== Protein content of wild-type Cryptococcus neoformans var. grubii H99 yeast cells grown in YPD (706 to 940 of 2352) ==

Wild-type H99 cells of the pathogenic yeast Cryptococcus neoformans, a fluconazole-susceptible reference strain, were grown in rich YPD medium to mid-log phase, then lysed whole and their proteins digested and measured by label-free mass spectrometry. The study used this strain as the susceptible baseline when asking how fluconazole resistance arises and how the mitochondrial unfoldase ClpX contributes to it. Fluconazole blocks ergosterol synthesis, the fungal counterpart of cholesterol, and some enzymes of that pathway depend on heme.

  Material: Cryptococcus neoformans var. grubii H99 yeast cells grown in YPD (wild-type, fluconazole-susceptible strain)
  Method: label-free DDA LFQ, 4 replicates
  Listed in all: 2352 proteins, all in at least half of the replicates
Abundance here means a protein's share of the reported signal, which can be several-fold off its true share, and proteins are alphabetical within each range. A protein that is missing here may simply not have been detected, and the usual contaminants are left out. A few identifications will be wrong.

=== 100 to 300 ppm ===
  CDA1 – Chitin deacetylase 1 [J9VPD7]
  CNAG_00040 – Cytochrome P450, family 51 (Sterol 14-demethylase) [J9VHT4]
  CNAG_00067 – Protein translocase SEC61 complex gamma subunit [J9VKI2]
  CNAG_00075 – CsbD-like domain-containing protein [J9VD54]
  CNAG_00108 – RuvB-like helicase [J9VKM9]
  CNAG_00126 – 2-deoxy-D-gluconate 3-dehydrogenase [J9VD96]
  CNAG_00149 – NADH dehydrogenase (Ubiquinone) 1 alpha subcomplex 4 [J9VG15]
  CNAG_00286 – C3H1-type domain-containing protein [J9VL78]
  CNAG_00292 – Zinc finger protein [J9VGH9]
  CNAG_00311 – 3-hydroxyisobutyryl-CoA hydrolase, mitochondrial [J9VLA1]
  CNAG_00318 – Actin-related protein 2/3 complex subunit 5 [J9VEK8]
  CNAG_00345 – Delta-aminolevulinic acid dehydratase [J9VIS9]
  CNAG_00354 – Vacuolar protein 8 [J9VIT9]
  CNAG_00361 – BAR-domain-containing protein [J9VGN1]
  CNAG_00385 – Proteasome subunit beta [J9VEP5]
  CNAG_00461 – Protein kinase C substrate 80K-H [J9VEU9]
  CNAG_00462 – Electron transfer flavoprotein-ubiquinone oxidoreductase [J9VJ18]
  CNAG_00464 – Pre-mRNA-splicing factor RSE1 [J9VGV9]
  CNAG_00512 – Mitochondrial carrier protein [J9VEY5]
  CNAG_00531 – Potassium/sodium efflux P-type ATPase, fungal-type [J9VF01]
  CNAG_00533 – Mitochondrial import inner membrane translocase subunit TIM50 [J9VLT8]
  CNAG_00536 – NADH dehydrogenase [ubiquinone] 1 alpha subcomplex subunit 1 [T2BQD4]
  CNAG_00570 – cAMP-dependent protein kinase regulatory subunit [J9VH50]
  CNAG_00605 – Cytoplasmic protein [J9VM12]
  CNAG_00684 – Ribulose-phosphate 3-epimerase [J9VFE2]
  CNAG_00685 – Pre-mRNA-splicing ATP-dependent RNA helicase PRP28 [J9VJM4]
  CNAG_00697 – UDP-glucose 4-epimerase [J9VHG6]
  CNAG_00701 – CAP64 gene product-related [J9VMB3]
  CNAG_00721 – Alpha-1,3-mannosyltransferase [J9VHJ1]
  CNAG_00874 – Multisite-specific tRNA:(Cytosine-C5)-methyltransferase [J9VU45]
  CNAG_00960 – ATP-dependent RNA helicase DHX8/PRP22 [J9VP24]
  CNAG_01000 – Nuclear pore complex protein Nup155 [J9VKY8]
  CNAG_01003 – NADPH--cytochrome P450 reductase [J9VR96]
  CNAG_01010 – Mitochondrial fission process protein 1 [J9VKY1]
  CNAG_01031 – Protein YOP1 [J9VNV6]
  CNAG_01046 – N,N-dimethylglycine oxidase [J9VNU4]
  CNAG_01158 – Branchpoint-bridging protein [J9VKJ6]
  CNAG_01185 – Hsp70-like protein [J9VL44]
  CNAG_01189 – DNA-directed RNA polymerase subunit [J9VQT9]
  CNAG_01197 – Ran GTPase-activating protein 1 [J9VNF9]
  CNAG_01198 – Small nuclear ribonucleoprotein F [J9VTB9]
  CNAG_01211 – Coatomer subunit epsilon [J9VKE9]
  CNAG_01216 – 6-phosphogluconolactonase [J9VKE5]
  CNAG_01238 – Arginine biosynthesis bifunctional protein ArgJ, mitochondrial [J9VL07]
  CNAG_01258 – DH domain-containing protein [J9VKZ4]
  CNAG_01271 – Pre-mRNA-splicing factor ISY1 [J9VN49]
  CNAG_01339 – Cytoplasmic protein [J9VMX9]
  CNAG_01355 – Thioredoxin [J9VKL4]
  CNAG_01360 – Pumilio domain-containing protein c [J9VKK9]
  CNAG_01364 – Guanylate kinase [J9VQ84]
  CNAG_01375 – Actin binding protein [J9VQ75]
  CNAG_01391 – Cell division cycle protein 37 [J9VJV8]
  CNAG_01464 – Nitric oxide dioxygenase [J9VW78]
  CNAG_01526 – Cleavage and polyadenylation specificity factor subunit 4 [J9VWD3]
  CNAG_01553 – CORD and CS domain-containing protein [J9VU10]
  CNAG_01609 – Cystathionine gamma-synthase [J9VYS6]
  CNAG_01627 – Amino oxidase [J9VTQ9]
  CNAG_01634 – Large subunit GTPase 1 [J9VYU9]
  CNAG_01711 – Glycerol-3-phosphate O-acyltransferase/dihydroxyacetone phosphate acyltransferase [J9VZ58]
  CNAG_01740 – Septin [J9VU34]
  CNAG_01753 – Uncharacterized protein [T2BPR0]
  CNAG_01780 – Cytoplasmic protein [J9VU67]
  CNAG_01799 – Ubiquinol-cytochrome c reductase subunit 8 [J9VX83]
  CNAG_01811 – DUF1014-domain-containing protein [J9VU90]
  CNAG_01818 – ATP synthase mitochondrial F1 complex assembly factor 2 [J9VZD9]
  CNAG_01819 – Ribosomal protein [J9W1P4]
  CNAG_01823 – Inositol-1-monophosphatase [T2BNH7]
  CNAG_01839 – Peptidyl-prolyl cis-trans isomerase [J9VZF4]
  CNAG_01846 – Flavoprotein [J9VXB8]
  CNAG_01854 – Heparinase II/III family protein [J9VZG6]
  CNAG_01892 – Senescence domain-containing protein [J9VV03]
  CNAG_01912 – Glutamine-dependent NAD(+) synthetase [J9VV24]
  CNAG_01957 – Proteasome subunit beta [J9VUK6]
  CNAG_02070 – Uncharacterized protein [J9VT03]
  CNAG_02134 – Chromatin remodeling-related protein [J9VVE2]
  CNAG_02153 – Glucose repression regulatory protein TUP1 [J9VMF9]
  CNAG_02166 – DNA-directed RNA polymerase subunit [J9VSQ4]
  CNAG_02177 – Serine/threonine-protein phosphatase [J9VN16]
  CNAG_02196 – Septin [J9VSM5]
  CNAG_02204 – Endonuclease [J9VQC0]
  CNAG_02263 – GST N-terminal domain-containing protein [J9VV32]
  CNAG_02267 – Cell cycle arrest protein BUB3 [J9VSH2]
  CNAG_02377 – Aldehyde dehydrogenase [J9VMJ3]
  CNAG_02400 – RPN13_C domain-containing protein [J9VMH9]
  CNAG_02421 – Manganese/iron superoxide dismutase C-terminal domain-containing protein [J9VMG4]
  CNAG_02426 – Pre-mRNA-splicing factor SYF1 [J9VMG0]
  CNAG_02443 – NADH dehydrogenase [J9VPS6]
  CNAG_02457 – Importin beta-2 subunit [J9VLP2]
  CNAG_02546 – Transferase [J9VLC5]
  CNAG_02565 – Homoaconitase, mitochondrial [J9VIU5]
  CNAG_02568 – UBA/TS-N domain-containing protein [J9VQZ2]
  CNAG_02664 – D-lactate dehydrogenase [J9VHX2]
  CNAG_02671 – Pre-mRNA-splicing factor CEF1 [J9VKR8]
  CNAG_02677 – Cytoplasmic protein [J9VQP1]
  CNAG_02687 – Tim44-like domain-containing protein [J9VQN3]
  CNAG_02701 – BAG domain-containing protein [J9VN30]
  CNAG_02704 – MICOS complex subunit MIC12 [J9VKN6]
  CNAG_02751 – Short-chain dehydrogenase [J9VKJ7]
  CNAG_02794 – Dihydroorotate dehydrogenase (quinone), mitochondrial [J9VIA6]
  CNAG_02795 – Phosphoribosylglycinamide formyltransferase [J9VHM4]
  CNAG_02811 – Small subunit ribosomal protein S29 [J9VHL5]
  CNAG_02812 – Ornithine carbamoyltransferase [J9VKE2]
  CNAG_02815 – Glycerol-3-phosphate dehydrogenase [J9VI76]
  CNAG_02853 – Amidophosphoribosyltransferase [J9VMK7]
  CNAG_02891 – Endoplasmic reticulum protein [J9VQ22]
  CNAG_02905 – Cytochrome c oxidase assembly factor 6 [J9VK19]
  CNAG_02937 – Translocation protein SEC63 [J9VPX2]
  CNAG_02938 – Cytochrome c oxidase subunit 6a [J9VMC4]
  CNAG_03052 – PP2Cc protein phosphatase [J9VHI5]
  CNAG_03114 – Inhibitor I9 domain-containing protein [J9VQ02]
  CNAG_03144 – Peptide-methionine (S)-S-oxide reductase [J9VXD1]
  CNAG_03286 – GOLD domain-containing protein [J9VSY6]
  CNAG_03297 – Histone acetyltransferase type B subunit 2 [J9VQJ0]
  CNAG_03316 – Rho GDP-dissociation inhibitor [J9VPZ7]
  CNAG_03335 – Ribose-phosphate pyrophosphokinase [J9VXX2]
  CNAG_03368 – Microtubule Associated protein [J9VQP8]
  CNAG_03389 – Alpha-ketoglutarate catabolism dioxygenase [J9VT66]
  CNAG_03410 – Cytoplasmic protein [J9VVJ0]
  CNAG_03463 – Eisosome component PIL1-domain-containing protein [J9VQC9]
  CNAG_03544 – Uncharacterized protein [J9VVX0]
  CNAG_03566 – Uncharacterized protein [J9VYI4]
  CNAG_03591 – Rab GDP dissociation inhibitor [J9VRB5]
  CNAG_03603 – RNA helicase [J9VFH9]
  CNAG_03618 – NADPH2:quinone reductase [J9VI90]
  CNAG_03706 – Serine/threonine-protein phosphatase [J9VIH2]
  CNAG_03721 – 26S proteasome regulatory subunit N12 [J9VFT0]
  CNAG_03789 – Ribosome assembly factor mrt4 [J9VIQ4]
  CNAG_03790 – HTH APSES-type domain-containing protein [J9VFZ7]
  CNAG_03812 – Histidinol-phosphate transaminase [J9VGN9]
  CNAG_03824 – Solute carrier family 25 (Mitochondrial phosphate transporter), member 3 [J9VNQ3]
  CNAG_03898 – Phosphoadenosine phosphosulfate reductase [J9VGY3]
  CNAG_03935 – Endothelin-converting enzyme [J9VP38]
  CNAG_03936 – NAD(P)H:quinone oxidoreductase, type IV [J9VJ61]
  CNAG_03937 – Uncharacterized protein [J9VGD6]
  CNAG_03961 – 50S ribosomal protein L10 [J9VJ83]
  CNAG_03962 – DNA helicase [J9VGF6]
  CNAG_03996 – Guanosine-diphosphatase [J9VJB3]
  CNAG_04014 – 26S proteasome regulatory subunit N9 [J9VLQ3]
  CNAG_04054 – Translation initiation factor SUI1 [J9VLT3]
  CNAG_04257 – Uncharacterized protein [J9VRB2]
  CNAG_04312 – Mannose-6-phosphate isomerase [J9VS07]
  CNAG_04364 – Dolichyl-diphosphooligosaccharide-protein glycosyltransferase [J9VZC4]
  CNAG_04444 – Splicing factor 3B subunit 1 [J9VX11]
  CNAG_04478 – Uncharacterized protein [J9VSF6]
  CNAG_04485 – Long-chain acyl-CoA synthetase [J9VX52]
  CNAG_04510 – Vacuolar protein-sorting-associated protein 4 [J9VX80]
  CNAG_04531 – Enoyl-CoA hydratase [J9VZQ9]
  CNAG_04605 – Sterol-4alpha-carboxylate 3-dehydrogenase (Decarboxylating) [J9W0N0]
  CNAG_04613 – ATP-binding cassette, subfamily F, member 3 [J9VW09]
  CNAG_04652 – Enoyl reductase [J9W0J1]
  CNAG_04666 – 26S protease regulatory subunit 8 [J9VVW9]
  CNAG_04715 – Dolichyl-diphosphooligosaccharide--protein glycosyltransferase subunit 1 [J9VTC9]
  CNAG_04716 – KH domain-containing protein [J9VST6]
  CNAG_04765 – Actin-related protein 2/3 complex subunit 3 [J9VSP1]
  CNAG_04840 – Small nuclear ribonucleoprotein B and B [J9W045]
  CNAG_04848 – mRNA binding protein, variant [T2BPN6]
  CNAG_04906 – 26S protease regulatory subunit 10B [J9VSR2]
  CNAG_04961 – Orotidine 5-phosphate decarboxylase [J9VIF2]
  CNAG_04981 – Catalase [J9VLB9]
  CNAG_04984 – Pleiotropic drug resistance protein [J9VNR3]
  CNAG_05031 – Succinyl-CoA:3-ketoacid-coenzyme A transferase [J9VLH1]
  CNAG_05084 – Phospholipase A-2-activating protein [J9VP10]
  CNAG_05100 – ENTH domain-containing protein c [J9VRM3]
  CNAG_05117 – Oxysterol-binding protein [J9VIY4]
  CNAG_05172 – Myosin-1 [J9VJ27]
  CNAG_05240 – Signal recognition particle subunit SRP68 [J9VS21]
  CNAG_05248 – AP complex subunit beta [J9VJV3]
  CNAG_05269 – Proteasome subunit alpha type [J9VJA7]
  CNAG_05277 – Vesicle-associated membrane protein 4 [J9VM82]
  CNAG_05311 – Arsenite-resistant protein ASR2 [J9VK10]
  CNAG_05355 – E3 ubiquitin-protein ligase [J9VZ98]
  CNAG_05365 – Ribose-phosphate pyrophosphokinase [J9VZA8]
  CNAG_05552 – Transcription activator snf2l1 [J9W1V5]
  CNAG_05694 – CMGC/CK2 protein kinase [J9VNH4]
  CNAG_05764 – Small subunit ribosomal protein S5 [J9VTZ7]
  CNAG_05770 – Proteasome component PRE2 [J9VWK9]
  CNAG_05788 – V-type proton ATPase subunit G [J9VNR0]
  CNAG_05792 – Proteasome subunit alpha type [J9VRS2]
  CNAG_05817 – GDP-mannose transporter 1 [J9VRU7]
  CNAG_05865 – Proteasome subunit beta [J9VU93]
  CNAG_05878 – Actin-related protein 2/3 complex subunit [J9VNY7]
  CNAG_05886 – Ubiquitin-conjugating enzyme E2 [J9VS15]
  CNAG_05892 – Phosphoglycerate mutase [J9VP01]
  CNAG_05899 – Pyrroline-5-carboxylate reductase [J9VUD1]
  CNAG_05977 – Proteasome activator subunit 4 [J9VPV9]
  CNAG_06026 – Aspartate aminotransferase [J9W2B5]
  CNAG_06072 – Chorismate mutase [J9VY08]
  CNAG_06077 – mRNA export factor [J9VY13]
  CNAG_06114 – Rab family protein [J9VVQ1]
  CNAG_06141 – dUTP pyrophosphatase [J9VV69]
  CNAG_06226 – NADH dehydrogenase (Ubiquinone) 1 alpha subcomplex 5 [J9W0I3]
  CNAG_06370 – Branched-chain-amino-acid aminotransferase [J9VWH6]
  CNAG_06387 – Cullin 1 [J9W365]
  CNAG_06402 – 26S proteasome complex subunit DSS1 [J9W379]
  CNAG_06511 – Uncharacterized protein [J9VZ56]
  CNAG_06566 – DUF89 domain-containing protein [J9VR17]
  CNAG_06625 – UBX domain-containing protein 1 [J9VW58]
  CNAG_06638 – Malic enzyme [J9VNX0]
  CNAG_06645 – Methylenetetrahydrofolate dehydrogenase (NAD ) [J9VW74]
  CNAG_06696 – Protein phosphatase PP2A regulatory subunit B [J9VP16]
  CNAG_06713 – Cysteine-tRNA ligase [J9VI65]
  CNAG_06753 – Nuclear cap-binding protein subunit 1 [J9VFC5]
  CNAG_06754 – RNA polymerase-associated protein CTR9 [J9VI31]
  CNAG_06773 – Protein transporter SEC24 [J9VG05]
  CNAG_06778 – Serine-threonine kinase receptor-associated protein [J9VFA5]
  CNAG_06779 – Small nuclear ribonucleoprotein Sm D1 [J9VI08]
  CNAG_06806 – Electron transfer flavoprotein alpha subunit [J9VKA2]
  CNAG_06899 – 26S proteasome regulatory subunit N7 [J9VR16]
  CNAG_06917 – Thiol-specific antioxidant protein 3 [J9VIY0]
  CNAG_06920 – Ubiquitin carboxyl-terminal hydrolase 10 [J9VL50]
  CNAG_06998 – Protein transporter SEC61 subunit alpha [J9VXB7]
  CNAG_07028 – 26S proteasome regulatory subunit N11 [J9VG82]
  CNAG_07108 – Tip120-family protein [J9VQT6]
  CNAG_07163 – Preprotein translocase subunit YidC [J9VQ74]
  CNAG_07318 – AP-1 complex subunit gamma [J9VI99]
  CNAG_07354 – 3(2),5-bisphosphate nucleotidase [J9VIS3]
  CNAG_07382 – Uncharacterized protein [J9VMD6]
  CNAG_07469 – Nuclear pore complex protein Nup98-Nup96 [J9VN45]
  CNAG_07511 – Nucleolar protein 15 [J9VJX9]
  CNAG_07554 – Capsular associated protein [J9VN83]
  CNAG_07570 – Prenylated SNARE protein Ykt6p [J9VKW7]
  CNAG_07669 – Sorting nexin-3 [J9VNI8]
  CNAG_07717 – Ubiquitin carboxyl-terminal hydrolase 4/11/15 [J9VQB7]
  CNAG_07718 – Multidomain RhoGEF [J9VV31]
  CNAG_07801 – Aldo-keto reductase [J9VRB4]
  CNAG_07846 – Ran-binding protein 3 [J9VXT4]
  COQ5 – 2-methoxy-6-polyprenyl-1,4-benzoquinol methylase, mitochondrial [J9VKR4]
  DRE2 – Fe-S cluster assembly protein DRE2 [J9VZC6]
  FKS1 – 1,3-beta-glucan synthase component FKS1 [O93927]
  GSY1 – Glycogen [starch] synthase [J9VTK7]
  LHP1 – La RNA-binding domain-containing protein LHP1 [J9VT60]
  NTH1 – Trehalase [Q059G5]
  THR1 – Homoserine kinase [J9VU26]
  TIF6 – Eukaryotic translation initiation factor 6 [J9VT09]
  URE1 – Urease [O13465]